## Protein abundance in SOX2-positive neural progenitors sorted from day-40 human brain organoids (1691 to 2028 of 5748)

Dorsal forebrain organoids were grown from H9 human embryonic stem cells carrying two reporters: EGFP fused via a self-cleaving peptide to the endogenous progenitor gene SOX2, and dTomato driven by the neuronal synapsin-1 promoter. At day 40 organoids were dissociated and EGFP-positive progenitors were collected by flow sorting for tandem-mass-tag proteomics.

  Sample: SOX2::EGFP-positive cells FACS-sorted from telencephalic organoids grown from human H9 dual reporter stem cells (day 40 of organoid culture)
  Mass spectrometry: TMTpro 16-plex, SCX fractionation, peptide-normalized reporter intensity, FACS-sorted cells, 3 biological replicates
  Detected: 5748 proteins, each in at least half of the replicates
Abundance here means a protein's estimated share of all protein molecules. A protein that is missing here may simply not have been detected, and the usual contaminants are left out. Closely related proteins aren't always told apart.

1691. LAMB1 (Laminin subunit beta-1) [P07942] [0.015%]
1692. MRPL53 (Large ribosomal subunit protein mL53) [Q96EL3] [0.015%]
1693. NUP98 (Nuclear pore complex protein Nup98-Nup96) [P52948] [0.015%]
1694. PRP4K (Serine/threonine-protein kinase PRP4 homolog) [Q13523] [0.015%]
1695. USP11 (Ubiquitin carboxyl-terminal hydrolase 11) [P51784] [0.015%]
1696. NCKAP1 (Nck-associated protein 1) [Q9Y2A7] [0.015%]
1697. TRIAP1 (TP53-regulated inhibitor of apoptosis 1) [O43715] [0.015%]
1698. MVK (Mevalonate kinase) [Q03426] [0.015%]
1699. TMED4 (Transmembrane emp24 domain-containing protein 4) [Q7Z7H5] [0.015%]
1700. ZCCHC17 (Zinc finger CCHC domain-containing protein 17) [Q9NP64] [0.015%]
1701. ITGB1 (Integrin beta-1) [P05556] [0.015%]
1702. NHERF1 (Na(+)/H(+) exchange regulatory cofactor NHE-RF1) [O14745] [0.015%]
1703. FN3KRP (Ketosamine-3-kinase) [Q9HA64] [0.015%]
1704. MRPL18 (Large ribosomal subunit protein uL18m) [Q9H0U6] [0.015%]
1705. AP2B1 (AP-2 complex subunit beta) [P63010] [0.015%]
1706. HSPA13 (Heat shock 70 kDa protein 13) [P48723] [0.015%]
1707. PCID2 (PCI domain-containing protein 2) [Q5JVF3] [0.015%]
1708. GABPA (GA-binding protein alpha chain) [Q06546] [0.015%]
1709. TMED7 (Transmembrane emp24 domain-containing protein 7) [Q9Y3B3] [0.015%]
1710. SGPL1 (Sphingosine-1-phosphate lyase 1) [O95470] [0.015%]
1711. MACROD1 (ADP-ribose glycohydrolase MACROD1) [Q9BQ69] [0.015%]
1712. YEATS4 (YEATS domain-containing protein 4) [O95619] [0.015%]
1713. NUDT16 (U8 snoRNA-decapping enzyme) [Q96DE0] [0.015%]
1714. SSR3 (Translocon-associated protein subunit gamma) [Q9UNL2] [0.015%]
1715. AIMP2 (Aminoacyl tRNA synthase complex-interacting multifunctional protein 2) [Q13155] [0.015%]
1716. MZT2B (Mitotic-spindle organizing protein 2B) [Q6NZ67] [0.015%]
1717. GALNT2 (Polypeptide N-acetylgalactosaminyltransferase 2) [Q10471] [0.015%]
1718. LAMTOR1 (Ragulator complex protein LAMTOR1) [Q6IAA8] [0.015%]
1719. UTP11 (Probable U3 small nucleolar RNA-associated protein 11) [Q9Y3A2] [0.015%]
1720. CMC2 (COX assembly mitochondrial protein 2 homolog) [Q9NRP2] [0.015%]
1721. CAP2 (Adenylyl cyclase-associated protein 2) [P40123] [0.015%]
1722. NAP1L5 (Nucleosome assembly protein 1-like 5) [Q96NT1] [0.015%]
1723. TMEM11 (Transmembrane protein 11, mitochondrial) [P17152] [0.015%]
1724. NSD2 (Histone-lysine N-methyltransferase NSD2) [O96028] [0.015%]
1725. NPM3 (Nucleoplasmin-3) [O75607] [0.015%]
1726. ARL8A (ADP-ribosylation factor-like protein 8A) [Q96BM9] [0.015%]
1727. MCRIP1 (Mapk-regulated corepressor-interacting protein 1) [C9JLW8] [0.015%]
1728. EXOSC1 (Exosome complex component CSL4) [Q9Y3B2] [0.015%]
1729. LYPLA2 (Acyl-protein thioesterase 2) [O95372] [0.015%]
1730. COMMD6 (COMM domain-containing protein 6) [Q7Z4G1] [0.015%]
1731. NUP153 (Nuclear pore complex protein Nup153) [P49790] [0.015%]
1732. CRAT (Carnitine O-acetyltransferase) [P43155] [0.015%]
1733. ARMT1 (Damage-control phosphatase ARMT1) [Q9H993] [0.015%]
1734. LARP7 (La-related protein 7) [Q4G0J3] [0.015%]
1735. AP3S1 (AP-3 complex subunit sigma-1) [Q92572] [0.015%]
1736. ATG12 (Ubiquitin-like protein ATG12) [O94817] [0.015%]
1737. EEA1 (Early endosome antigen 1) [Q15075] [0.015%]
1738. SRRM1 (Serine/arginine repetitive matrix protein 1) [Q8IYB3] [0.015%]
1739. ALDH4A1 (Delta-1-pyrroline-5-carboxylate dehydrogenase, mitochondrial) [P30038] [0.015%]
1740. CTBP1 (C-terminal-binding protein 1) [Q13363] [0.015%]
1741. CPSF1 (Cleavage and polyadenylation specificity factor subunit 1) [Q10570] [0.015%]
1742. BCAP29 (B-cell receptor-associated protein 29) [Q9UHQ4] [0.015%]
1743. CDC42EP4 (Cdc42 effector protein 4) [Q9H3Q1] [0.015%]
1744. STX7 (Syntaxin-7) [O15400] [0.015%]
1745. CEND1 (Cell cycle exit and neuronal differentiation protein 1) [Q8N111] [0.015%]
1746. STAU1 (Double-stranded RNA-binding protein Staufen homolog 1) [O95793] [0.015%]
1747. NDUFC2 (NADH dehydrogenase [ubiquinone] 1 subunit C2) [O95298] [0.015%]
1748. NDUFA10 (NADH dehydrogenase [ubiquinone] 1 alpha subcomplex subunit 10, mitochondrial) [O95299] [0.015%]
1749. TUSC3 (Dolichyl-diphosphooligosaccharide--protein glycosyltransferase subunit TUSC3) [Q13454] [0.015%]
1750. AGK (Acylglycerol kinase, mitochondrial) [Q53H12] [0.015%]
1751. TBCD (Tubulin-specific chaperone D) [Q9BTW9] [0.015%]
1752. ZC3H18 (Zinc finger CCCH domain-containing protein 18) [Q86VM9] [0.015%]
1753. FNBP1L (Formin-binding protein 1-like) [Q5T0N5] [0.014%]
1754. DCPS (m7GpppX diphosphatase) [Q96C86] [0.014%]
1755. PDCL3 (Phosducin-like protein 3) [Q9H2J4] [0.014%]
1756. PALM (Paralemmin-1) [O75781] [0.014%]
1757. LETM1 (Mitochondrial proton/calcium exchanger protein) [O95202] [0.014%]
1758. ATP6V1H (V-type proton ATPase subunit H) [Q9UI12] [0.014%]
1759. NAT10 (RNA cytidine acetyltransferase) [Q9H0A0] [0.014%]
1760. LYRM7 (Complex III assembly factor LYRM7) [Q5U5X0] [0.014%]
1761. SURF4 (Surfeit locus protein 4) [O15260] [0.014%]
1762. CASP6 (Caspase-6) [P55212] [0.014%]
1763. ETHE1 (Persulfide dioxygenase ETHE1, mitochondrial) [O95571] [0.014%]
1764. MTAP (S-methyl-5'-thioadenosine phosphorylase) [Q13126] [0.014%]
1765. LACTB2 (Endoribonuclease LACTB2) [Q53H82] [0.014%]
1766. ADI1 (Acireductone dioxygenase) [Q9BV57] [0.014%]
1767. NOVA2 (RNA-binding protein Nova-2) [Q9UNW9] [0.014%]
1768. NEDD4L (E3 ubiquitin-protein ligase NEDD4-like) [Q96PU5] [0.014%]
1769. FLOT2 (Flotillin-2) [Q14254] [0.014%]
1770. HARS1 (Histidine--tRNA ligase, cytoplasmic) [P12081] [0.014%]
1771. GNL3 (Guanine nucleotide-binding protein-like 3) [Q9BVP2] [0.014%]
1772. AFDN (Afadin) [P55196] [0.014%]
1773. GFUS (GDP-L-fucose synthase) [Q13630] [0.014%]
1774. UHRF1 (E3 ubiquitin-protein ligase UHRF1) [Q96T88] [0.014%]
1775. LAMC1 (Laminin subunit gamma-1) [P11047] [0.014%]
1776. EXOSC3 (Exosome complex component RRP40) [Q9NQT5] [0.014%]
1777. BSG (Basigin) [P35613] [0.014%]
1778. TP53I3 (Quinone oxidoreductase PIG3) [Q53FA7] [0.014%]
1779. COA4 (Cytochrome c oxidase assembly factor 4 homolog, mitochondrial) [Q9NYJ1] [0.014%]
1780. NUP155 (Nuclear pore complex protein Nup155) [O75694] [0.014%]
1781. RBM12B (RNA-binding protein 12B) [Q8IXT5] [0.014%]
1782. PPP1CB (Serine/threonine-protein phosphatase PP1-beta catalytic subunit) [P62140] [0.014%]
1783. NUP210 (Nuclear pore membrane glycoprotein 210) [Q8TEM1] [0.014%]
1784. PRKAG1 (5'-AMP-activated protein kinase subunit gamma-1) [P54619] [0.014%]
1785. CNOT3 (CCR4-NOT transcription complex subunit 3) [O75175] [0.014%]
1786. FLYWCH2 (FLYWCH family member 2) [Q96CP2] [0.014%]
1787. ARFGAP2 (ADP-ribosylation factor GTPase-activating protein 2) [Q8N6H7] [0.014%]
1788. NCAPG (Condensin complex subunit 3) [Q9BPX3] [0.014%]
1789. IARS2 (Isoleucine--tRNA ligase, mitochondrial) [Q9NSE4] [0.014%]
1790. INA (Alpha-internexin) [Q16352] [0.014%]
1791. THOC2 (THO complex subunit 2) [Q8NI27] [0.014%]
1792. DMAP1 (DNA methyltransferase 1-associated protein 1) [Q9NPF5] [0.014%]
1793. LAMP1 (Lysosome-associated membrane glycoprotein 1) [P11279] [0.014%]
1794. PELP1 (Proline-, glutamic acid- and leucine-rich protein 1) [Q8IZL8] [0.014%]
1795. CTSA (Lysosomal protective protein) [P10619] [0.014%]
1796. HSDL2 (Hydroxysteroid dehydrogenase-like protein 2) [Q6YN16] [0.014%]
1797. POLD2 (DNA polymerase delta subunit 2) [P49005] [0.014%]
1798. ATP6V1G2 (V-type proton ATPase subunit G 2) [O95670] [0.014%]
1799. MRPL15 (Large ribosomal subunit protein uL15m) [Q9P015] [0.014%]
1800. SNX27 (Sorting nexin-27) [Q96L92] [0.014%]
1801. GLB1 (Beta-galactosidase) [P16278] [0.014%]
1802. CSK (Tyrosine-protein kinase CSK) [P41240] [0.014%]
1803. SAP30BP (SAP30-binding protein) [Q9UHR5] [0.014%]
1804. DCAKD (Dephospho-CoA kinase domain-containing protein) [Q8WVC6] [0.014%]
1805. VEZF1 (Vascular endothelial zinc finger 1) [Q14119] [0.014%]
1806. NOP2 (28S rRNA (cytosine(4447)-C(5))-methyltransferase) [P46087] [0.014%]
1807. GATM (Glycine amidinotransferase, mitochondrial) [P50440] [0.014%]
1808. PEX19 (Peroxisomal biogenesis factor 19) [P40855] [0.014%]
1809. POFUT1 (GDP-fucose protein O-fucosyltransferase 1) [Q9H488] [0.014%]
1810. SDCBP (Syntenin-1) [O00560] [0.014%]
1811. SENP3 (Sentrin-specific protease 3) [Q9H4L4] [0.014%]
1812. UBE2G2 (Ubiquitin-conjugating enzyme E2 G2) [P60604] [0.014%]
1813. ARMCX3 (Armadillo repeat-containing X-linked protein 3) [Q9UH62] [0.014%]
1814. COMMD3 (COMM domain-containing protein 3) [Q9UBI1] [0.014%]
1815. WTAP (Pre-mRNA-splicing regulator WTAP) [Q15007] [0.014%]
1816. IRF2BPL (Probable E3 ubiquitin-protein ligase IRF2BPL) [Q9H1B7] [0.014%]
1817. RAP1B (Ras-related protein Rap-1b) [P61224] [0.014%]
1818. OCIAD1 (OCIA domain-containing protein 1) [Q9NX40] [0.014%]
1819. MRPS7 (Small ribosomal subunit protein uS7m) [Q9Y2R9] [0.014%]
1820. HK2 (Hexokinase-2) [P52789] [0.014%]
1821. TOMM34 (Mitochondrial import receptor subunit TOM34) [Q15785] [0.014%]
1822. COPS3 (COP9 signalosome complex subunit 3) [Q9UNS2] [0.014%]
1823. ASF1A (Histone chaperone ASF1A) [Q9Y294] [0.014%]
1824. TMX3 (Protein disulfide-isomerase TMX3) [Q96JJ7] [0.014%]
1825. GTPBP4 (GTP-binding protein 4) [Q9BZE4] [0.014%]
1826. PRCP (Lysosomal Pro-X carboxypeptidase) [P42785] [0.014%]
1827. CCDC97 (Coiled-coil domain-containing protein 97) [Q96F63] [0.014%]
1828. PHF14 (PHD finger protein 14) [O94880] [0.014%]
1829. PTPN1 (Tyrosine-protein phosphatase non-receptor type 1) [P18031] [0.014%]
1830. APOO (MICOS complex subunit MIC26) [Q9BUR5] [0.014%]
1831. KIFBP (KIF-binding protein) [Q96EK5] [0.014%]
1832. RAB5B (Ras-related protein Rab-5B) [P61020] [0.014%]
1833. CYB5R1 (NADH-cytochrome b5 reductase 1) [Q9UHQ9] [0.014%]
1834. ASMTL (Probable bifunctional dTTP/UTP pyrophosphatase/methyltransferase protein) [O95671] [0.014%]
1835. PAPOLA (Poly(A) polymerase alpha) [P51003] [0.014%]
1836. DNAJB6 (DnaJ homolog subfamily B member 6) [O75190] [0.014%]
1837. TSFM (Elongation factor Ts, mitochondrial) [P43897] [0.014%]
1838. NLN (Neurolysin, mitochondrial) [Q9BYT8] [0.014%]
1839. CD47 (Leukocyte surface antigen CD47) [Q08722] [0.014%]
1840. GMPPB (Mannose-1-phosphate guanylyltransferase catalytic subunit beta) [Q9Y5P6] [0.014%]
1841. SS18L1 (Calcium-responsive transactivator) [O75177] [0.014%]
1842. TPMT (Thiopurine S-methyltransferase) [P51580] [0.014%]
1843. C18orf32 (UPF0729 protein C18orf32) [Q8TCD1] [0.014%]
1844. TOMM5 (Mitochondrial import receptor subunit TOM5 homolog) [Q8N4H5] [0.014%]
1845. TMED9 (Transmembrane emp24 domain-containing protein 9) [Q9BVK6] [0.014%]
1846. PRPSAP1 (Phosphoribosyl pyrophosphate synthase-associated protein 1) [Q14558] [0.014%]
1847. PLBD2 (Putative phospholipase B-like 2) [Q8NHP8] [0.014%]
1848. NUP205 (Nuclear pore complex protein Nup205) [Q92621] [0.014%]
1849. FAM162A (Protein FAM162A) [Q96A26] [0.014%]
1850. ACSS2 (Acetyl-coenzyme A synthetase, cytoplasmic) [Q9NR19] [0.014%]
1851. CAPG (Macrophage-capping protein) [P40121] [0.014%]
1852. DNPEP (Aspartyl aminopeptidase) [Q9ULA0] [0.014%]
1853. SEH1L (Nucleoporin SEH1) [Q96EE3] [0.014%]
1854. SNRNP27 (U4/U6.U5 small nuclear ribonucleoprotein 27 kDa protein) [Q8WVK2] [0.014%]
1855. AP2A1 (AP-2 complex subunit alpha-1) [O95782] [0.014%]
1856. TFRC (Transferrin receptor protein 1) [P02786] [0.014%]
1857. EPB41 (Protein 4.1) [P11171] [0.014%]
1858. NUP133 (Nuclear pore complex protein Nup133) [Q8WUM0] [0.014%]
1859. WBP2 (WW domain-binding protein 2) [Q969T9] [0.014%]
1860. SACM1L (Phosphatidylinositol-3-phosphatase SAC1) [Q9NTJ5] [0.014%]
1861. ACOT13 (Acyl-coenzyme A thioesterase 13) [Q9NPJ3] [0.014%]
1862. ABHD10 (Palmitoyl-protein thioesterase ABHD10, mitochondrial) [Q9NUJ1] [0.013%]
1863. NDUFB5 (NADH dehydrogenase [ubiquinone] 1 beta subcomplex subunit 5, mitochondrial) [O43674] [0.013%]
1864. HUWE1 (E3 ubiquitin-protein ligase HUWE1) [Q7Z6Z7] [0.013%]
1865. TPP2 (Tripeptidyl-peptidase 2) [P29144] [0.013%]
1866. UBE2D1 (Ubiquitin-conjugating enzyme E2 D1) [P51668] [0.013%]
1867. RAB6A (Ras-related protein Rab-6A) [P20340] [0.013%]
1868. CBFB (Core-binding factor subunit beta) [Q13951] [0.013%]
1869. MAP2K4 (Dual specificity mitogen-activated protein kinase kinase 4) [P45985] [0.013%]
1870. NHEJ1 (Non-homologous end-joining factor 1) [Q9H9Q4] [0.013%]
1871. ZC3H14 (Zinc finger CCCH domain-containing protein 14) [Q6PJT7] [0.013%]
1872. PDXK (Pyridoxal kinase) [O00764] [0.013%]
1873. TATDN1 (Deoxyribonuclease TATDN1) [Q6P1N9] [0.013%]
1874. CLU (Clusterin) [P10909] [0.013%]
1875. CPT2 (Carnitine O-palmitoyltransferase 2, mitochondrial) [P23786] [0.013%]
1876. MMUT (Methylmalonyl-CoA mutase, mitochondrial) [P22033] [0.013%]
1877. GRIPAP1 (GRIP1-associated protein 1) [Q4V328] [0.013%]
1878. GOLPH3 (Golgi phosphoprotein 3) [Q9H4A6] [0.013%]
1879. ABCD3 (ATP-binding cassette sub-family D member 3) [P28288] [0.013%]
1880. MRPS22 (Small ribosomal subunit protein mS22) [P82650] [0.013%]
1881. EFNB1 (Ephrin-B1) [P98172] [0.013%]
1882. PPP2R5E (Serine/threonine-protein phosphatase 2A 56 kDa regulatory subunit epsilon isoform) [Q16537] [0.013%]
1883. RRBP1 (Ribosome-binding protein 1) [Q9P2E9] [0.013%]
1884. LY6H (Lymphocyte antigen 6H) [O94772] [0.013%]
1885. MGST3 (Glutathione S-transferase 3, mitochondrial) [O14880] [0.013%]
1886. ZNF22 (Zinc finger protein 22) [P17026] [0.013%]
1887. TBC1D13 (TBC1 domain family member 13) [Q9NVG8] [0.013%]
1888. HSPA4L (Heat shock 70 kDa protein 4L) [O95757] [0.013%]
1889. RB1 (Retinoblastoma-associated protein) [P06400] [0.013%]
1890. STAG2 (Cohesin subunit SA-2) [Q8N3U4] [0.013%]
1891. SUN2 (SUN domain-containing protein 2) [Q9UH99] [0.013%]
1892. MICOS13 (MICOS complex subunit MIC13) [Q5XKP0] [0.013%]
1893. NRDC (Nardilysin) [O43847] [0.013%]
1894. GINS4 (DNA replication complex GINS protein SLD5) [Q9BRT9] [0.013%]
1895. ASNS (Asparagine synthetase [glutamine-hydrolyzing]) [P08243] [0.013%]
1896. PRRC1 (Protein PRRC1) [Q96M27] [0.013%]
1897. SALL2 (Sal-like protein 2) [Q9Y467] [0.013%]
1898. SEPTIN5 (Septin-5) [Q99719] [0.013%]
1899. EMC2 (ER membrane protein complex subunit 2) [Q15006] [0.013%]
1900. TBL1XR1 (F-box-like/WD repeat-containing protein TBL1XR1) [Q9BZK7] [0.013%]
1901. AKAP8 (A-kinase anchor protein 8) [O43823] [0.013%]
1902. SUDS3 (Sin3 histone deacetylase corepressor complex component SDS3) [Q9H7L9] [0.013%]
1903. POLD3 (DNA polymerase delta subunit 3) [Q15054] [0.013%]
1904. TOLLIP (Toll-interacting protein) [Q9H0E2] [0.013%]
1905. FAM114A2 (Protein FAM114A2) [Q9NRY5] [0.013%]
1906. SARM1 (NAD(+) hydrolase SARM1) [Q6SZW1] [0.013%]
1907. CPSF4 (Cleavage and polyadenylation specificity factor subunit 4) [O95639] [0.013%]
1908. VPS25 (Vacuolar protein-sorting-associated protein 25) [Q9BRG1] [0.013%]
1909. MAPK3 (Mitogen-activated protein kinase 3) [P27361] [0.013%]
1910. ISY1 (Pre-mRNA-splicing factor ISY1 homolog) [Q9ULR0] [0.013%]
1911. CPNE2 (Copine-2) [Q96FN4] [0.013%]
1912. CEP170 (Centrosomal protein of 170 kDa) [Q5SW79] [0.013%]
1913. FSD1 (Fibronectin type III and SPRY domain-containing protein 1) [Q9BTV5] [0.013%]
1914. CTR9 (RNA polymerase-associated protein CTR9 homolog) [Q6PD62] [0.013%]
1915. CADM4 (Cell adhesion molecule 4) [Q8NFZ8] [0.013%]
1916. NIF3L1 (NIF3-like protein 1) [Q9GZT8] [0.013%]
1917. MAP2K6 (Dual specificity mitogen-activated protein kinase kinase 6) [P52564] [0.013%]
1918. NELFB (Negative elongation factor B) [Q8WX92] [0.013%]
1919. COPS7B (COP9 signalosome complex subunit 7b) [Q9H9Q2] [0.013%]
1920. SCAMP3 (Secretory carrier-associated membrane protein 3) [O14828] [0.013%]
1921. APIP (Methylthioribulose-1-phosphate dehydratase) [Q96GX9] [0.013%]
1922. ABRACL (Costars family protein ABRACL) [Q9P1F3] [0.013%]
1923. SPC25 (Kinetochore protein Spc25) [Q9HBM1] [0.013%]
1924. WDR48 (WD repeat-containing protein 48) [Q8TAF3] [0.013%]
1925. MAZ (Myc-associated zinc finger protein) [P56270] [0.013%]
1926. FLNB (Filamin-B) [O75369] [0.013%]
1927. DNAJC19 (Mitochondrial import inner membrane translocase subunit TIM14) [Q96DA6] [0.013%]
1928. CAD (Multifunctional protein CAD) [P27708] [0.013%]
1929. CAPN1 (Calpain-1 catalytic subunit) [P07384] [0.013%]
1930. THOC7 (THO complex subunit 7) [Q6I9Y2] [0.013%]
1931. SMN1 (Survival motor neuron protein) [Q16637] [0.013%]
1932. NT5C (5'(3')-deoxyribonucleotidase, cytosolic type) [Q8TCD5] [0.013%]
1933. PTGR1 (Prostaglandin reductase 1) [Q14914] [0.013%]
1934. DAP3 (Small ribosomal subunit protein mS29) [P51398] [0.013%]
1935. ALDH16A1 (Aldehyde dehydrogenase family 16 member A1) [Q8IZ83] [0.013%]
1936. RABIF (Guanine nucleotide exchange factor MSS4) [P47224] [0.013%]
1937. SCAF8 (SR-related and CTD-associated factor 8) [Q9UPN6] [0.013%]
1938. PPM1B (Protein phosphatase 1B) [O75688] [0.013%]
1939. BCL10 (B-cell lymphoma/leukemia 10) [O95999] [0.013%]
1940. NOSIP (Nitric oxide synthase-interacting protein) [Q9Y314] [0.013%]
1941. FSD1L (FSD1-like protein) [Q9BXM9] [0.013%]
1942. MED20 (Mediator of RNA polymerase II transcription subunit 20) [Q9H944] [0.013%]
1943. FAM169A (Soluble lamin-associated protein of 75 kDa) [Q9Y6X4] [0.013%]
1944. MEST (Mesoderm-specific transcript homolog protein) [Q5EB52] [0.013%]
1945. ATP6V0D1 (V-type proton ATPase subunit d 1) [P61421] [0.013%]
1946. RAB8B (Ras-related protein Rab-8B) [Q92930] [0.013%]
1947. NDUFS8 (NADH dehydrogenase [ubiquinone] iron-sulfur protein 8, mitochondrial) [O00217] [0.013%]
1948. RAD23A (UV excision repair protein RAD23 homolog A) [P54725] [0.013%]
1949. ERI1 (3'-5' exoribonuclease 1) [Q8IV48] [0.013%]
1950. CAPN2 (Calpain-2 catalytic subunit) [P17655] [0.013%]
1951. NENF (Neudesin) [Q9UMX5] [0.013%]
1952. ACADVL (Very long-chain specific acyl-CoA dehydrogenase, mitochondrial) [P49748] [0.013%]
1953. PEX14 (Peroxisomal membrane protein PEX14) [O75381] [0.013%]
1954. BPNT1 (3'(2'),5'-bisphosphate nucleotidase 1) [O95861] [0.013%]
1955. CHCHD6 (MICOS complex subunit MIC25) [Q9BRQ6] [0.013%]
1956. PPP1R10 (Serine/threonine-protein phosphatase 1 regulatory subunit 10) [Q96QC0] [0.013%]
1957. DBR1 (Lariat debranching enzyme) [Q9UK59] [0.013%]
1958. DFFA (DNA fragmentation factor subunit alpha) [O00273] [0.013%]
1959. GSK3A (Glycogen synthase kinase-3 alpha) [P49840] [0.013%]
1960. SLC3A2 (Amino acid transporter heavy chain SLC3A2) [P08195] [0.013%]
1961. KLC2 (Kinesin light chain 2) [Q9H0B6] [0.013%]
1962. TEX10 (Testis-expressed protein 10) [Q9NXF1] [0.013%]
1963. IQGAP1 (Ras GTPase-activating-like protein IQGAP1) [P46940] [0.013%]
1964. MEPCE (7SK snRNA methylphosphate capping enzyme) [Q7L2J0] [0.013%]
1965. UBR7 (Putative E3 ubiquitin-protein ligase UBR7) [Q8N806] [0.013%]
1966. EIF4EBP2 (Eukaryotic translation initiation factor 4E-binding protein 2) [Q13542] [0.013%]
1967. SEC62 (Translocation protein SEC62) [Q99442] [0.013%]
1968. BLVRB (Flavin reductase (NADPH)) [P30043] [0.013%]
1969. PUM1 (Pumilio homolog 1) [Q14671] [0.013%]
1970. LDB1 (LIM domain-binding protein 1) [Q86U70] [0.013%]
1971. HIRIP3 (HIRA-interacting protein 3) [Q9BW71] [0.013%]
1972. FIS1 (Mitochondrial fission 1 protein) [Q9Y3D6] [0.013%]
1973. EIF2B3 (Translation initiation factor eIF2B subunit gamma) [Q9NR50] [0.013%]
1974. PACSIN2 (Protein kinase C and casein kinase substrate in neurons protein 2) [Q9UNF0] [0.013%]
1975. RING1 (E3 ubiquitin-protein ligase RING1) [Q06587] [0.013%]
1976. TCEAL3 (Transcription elongation factor A protein-like 3) [Q969E4] [0.013%]
1977. GYG1 (Glycogenin-1) [P46976] [0.013%]
1978. THOC5 (THO complex subunit 5) [Q13769] [0.013%]
1979. PURB (Transcriptional regulator protein Pur-beta) [Q96QR8] [0.013%]
1980. ELMOD2 (ELMO domain-containing protein 2) [Q8IZ81] [0.013%]
1981. CBS (Cystathionine beta-synthase-like protein) [P0DN79] [0.013%]
1982. BCKDHA (2-oxoisovalerate dehydrogenase subunit alpha, mitochondrial) [P12694] [0.012%]
1983. ROCK2 (Rho-associated protein kinase 2) [O75116] [0.012%]
1984. RNF20 (E3 ubiquitin-protein ligase BRE1A) [Q5VTR2] [0.012%]
1985. NOL4L (Nucleolar protein 4-like) [Q96MY1] [0.012%]
1986. NT5DC2 (5'-nucleotidase domain-containing protein 2) [Q9H857] [0.012%]
1987. EPS15L1 (Epidermal growth factor receptor substrate 15-like 1) [Q9UBC2] [0.012%]
1988. PPWD1 (Peptidylprolyl isomerase domain and WD repeat-containing protein 1) [Q96BP3] [0.012%]
1989. MBOAT7 (Membrane-bound acylglycerophosphatidylinositol O-acyltransferase MBOAT7) [Q96N66] [0.012%]
1990. SYMPK (Symplekin) [Q92797] [0.012%]
1991. NPLOC4 (Nuclear protein localization protein 4 homolog) [Q8TAT6] [0.012%]
1992. USP47 (Ubiquitin carboxyl-terminal hydrolase 47) [Q96K76] [0.012%]
1993. ZMYM4 (Zinc finger MYM-type protein 4) [Q5VZL5] [0.012%]
1994. RABEP1 (Rab GTPase-binding effector protein 1) [Q15276] [0.012%]
1995. CUL4B (Cullin-4B) [Q13620] [0.012%]
1996. NTMT1 (N-terminal Xaa-Pro-Lys N-methyltransferase 1) [Q9BV86] [0.012%]
1997. DNAJC11 (DnaJ homolog subfamily C member 11) [Q9NVH1] [0.012%]
1998. GTF2B (Transcription initiation factor IIB) [Q00403] [0.012%]
1999. KHDRBS3 (KH domain-containing, RNA-binding, signal transduction-associated protein 3) [O75525] [0.012%]
2000. ATL1 (Atlastin-1) [Q8WXF7] [0.012%]
2001. GPHN (Gephyrin) [Q9NQX3] [0.012%]
2002. LYRM4 (LYR motif-containing protein 4) [Q9HD34] [0.012%]
2003. AFG3L2 (Mitochondrial inner membrane m-AAA protease component AFG3L2) [Q9Y4W6] [0.012%]
2004. COMMD4 (COMM domain-containing protein 4) [Q9H0A8] [0.012%]
2005. ARHGAP1 (Rho GTPase-activating protein 1) [Q07960] [0.012%]
2006. MAPRE2 (Microtubule-associated protein RP/EB family member 2) [Q15555] [0.012%]
2007. GUK1 (Guanylate kinase) [Q16774] [0.012%]
2008. ARL1 (ADP-ribosylation factor-like protein 1) [P40616] [0.012%]
2009. MAPT (Microtubule-associated protein tau) [P10636] [0.012%]
2010. EIPR1 (EARP and GARP complex-interacting protein 1) [Q53HC9] [0.012%]
2011. DDX50 (ATP-dependent RNA helicase DDX50) [Q9BQ39] [0.012%]
2012. TBP (TATA-box-binding protein) [P20226] [0.012%]
2013. GPX7 (Glutathione peroxidase 7) [Q96SL4] [0.012%]
2014. NUDT15 (Nucleotide triphosphate diphosphatase NUDT15) [Q9NV35] [0.012%]
2015. LAS1L (Ribosomal biogenesis protein LAS1L) [Q9Y4W2] [0.012%]
2016. MMTAG2 (Multiple myeloma tumor-associated protein 2) [Q9BU76] [0.012%]
2017. CPSF3 (Cleavage and polyadenylation specificity factor subunit 3) [Q9UKF6] [0.012%]
2018. ZNF24 (Zinc finger protein 24) [P17028] [0.012%]
2019. RABGAP1 (Rab GTPase-activating protein 1) [Q9Y3P9] [0.012%]
2020. KCTD12 (BTB/POZ domain-containing protein KCTD12) [Q96CX2] [0.012%]
2021. PRIM2 (DNA primase large subunit) [P49643] [0.012%]
2022. WRNIP1 (ATPase WRNIP1) [Q96S55] [0.012%]
2023. LARP1 (La-related protein 1) [Q6PKG0] [0.012%]
2024. SCD5 (Stearoyl-CoA desaturase 5) [Q86SK9] [0.012%]
2025. PSMF1 (Proteasome inhibitor PI31 subunit) [Q92530] [0.012%]
2026. MED30 (Mediator of RNA polymerase II transcription subunit 30) [Q96HR3] [0.012%]
2027. TOR1AIP1 (Torsin-1A-interacting protein 1) [Q5JTV8] [0.012%]
2028. SPC24 (Kinetochore protein Spc24) [Q8NBT2] [0.012%]